Hexanoylglutamine

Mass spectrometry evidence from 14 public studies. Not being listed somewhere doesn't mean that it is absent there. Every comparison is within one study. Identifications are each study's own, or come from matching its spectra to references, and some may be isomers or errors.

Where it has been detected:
blood plasma (Homo sapiens) [11 studies]
blood serum (Homo sapiens) [3 studies]
urine (Homo sapiens) [3 studies]
blood serum (Homo sapiens with Plasmodium falciparum) [1 study]
heart (Mus musculus) [1 study]
kidney (Mus musculus) [1 study]
liver (Mus musculus) [1 study]
lung (Mus musculus) [1 study]

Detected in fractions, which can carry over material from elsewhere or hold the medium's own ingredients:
heart interstitial fluid, interstitial fluid (Mus musculus) [1 study]
kidney interstitial fluid, interstitial fluid (Mus musculus) [1 study]
liver interstitial fluid, interstitial fluid (Mus musculus) [1 study]
lung interstitial fluid, interstitial fluid (Mus musculus) [1 study]

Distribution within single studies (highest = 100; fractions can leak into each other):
Mus musculus: kidney 100, lung 26, liver 16, heart 6
Mus musculus: kidney interstitial fluid interstitial fluid 100, lung interstitial fluid interstitial fluid 31, liver interstitial fluid interstitial fluid 23, heart interstitial fluid interstitial fluid 10

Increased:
obesity without neuropathy vs lean controls [blood plasma of obese adults vs blood plasma of lean adults without neuropathy]: 1.9× (n=43)
obese with neuropathy vs lean controls [blood plasma of obese adults vs blood plasma of lean adults without neuropathy]: 1.8× (n=43)
high-dose glucagon infusion 71 h vs before infusion [blood plasma of healthy adults with overweight or obesity]: 4.4× (n=10)
high-dose glucagon vs placebo, both at 71 h of infusion [blood plasma of healthy adults with overweight or obesity]: 2.5× (n=10)
Plasmodium falciparum malaria vs before infection [serum of children]: 2.4× (n=99)

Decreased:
high-dose glucagon infusion 4 h vs before infusion [blood plasma of healthy adults with overweight or obesity]: 1.9× (n=10)

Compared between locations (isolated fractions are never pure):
kidney vs heart [Mus musculus]: 11× higher (n=8)
kidney vs heart interstitial fluid [Mus musculus interstitial fluid]: 6.9× higher (n=8)
liver vs heart [Mus musculus]: 2× higher (n=8)
lung vs heart [Mus musculus]: 4.2× higher (n=7)
lung vs heart interstitial fluid [Mus musculus interstitial fluid]: 3.6× higher (n=8)